Arg-Met

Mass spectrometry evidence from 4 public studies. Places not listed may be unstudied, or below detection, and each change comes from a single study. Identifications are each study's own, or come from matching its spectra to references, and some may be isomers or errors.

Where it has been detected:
- cultured cells (Eggerthella lenta)  1 study
- cultured cells (Fusobacterium nucleatum)  1 study
- jejunum lumen (Homo sapiens)  1 study
- cultured cells (Veillonella parvula)  1 study
- small intestine lumen (microbial community with Homo sapiens)  1 study
- stool (microbial community with Homo sapiens)  1 study

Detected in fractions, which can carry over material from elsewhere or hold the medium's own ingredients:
- cultured cells, culture medium (Veillonella parvula)  1 study